== Serum amino acids and amines in Apc Min/+ mice fed nitrite-free-sausage-supplemented chow versus plain chow ==

Apc Min/+ mice carry an Apc mutation and spontaneously develop intestinal adenomas. Females were fed for 8 weeks either plain AIN76 chow or chow in which 15% was freeze-dried pork sausage made without nitrite. Fasting serum was collected at the end and profiled with a targeted amino acid and biogenic amine panel.

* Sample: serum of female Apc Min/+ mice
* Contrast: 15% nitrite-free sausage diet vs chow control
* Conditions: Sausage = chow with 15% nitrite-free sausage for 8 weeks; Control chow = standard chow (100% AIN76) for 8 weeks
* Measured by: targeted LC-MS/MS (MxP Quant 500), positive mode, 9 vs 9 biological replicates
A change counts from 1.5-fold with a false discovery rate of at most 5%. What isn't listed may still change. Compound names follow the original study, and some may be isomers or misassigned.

Of 55 compounds tested, 1 was higher and none lower in “Sausage” than in “Control chow”.

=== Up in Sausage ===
1-Methylhistidine: 2.1x.

1-Methylhistidine comes mainly from anserine in meat, so its rise is a dietary marker of eating pork.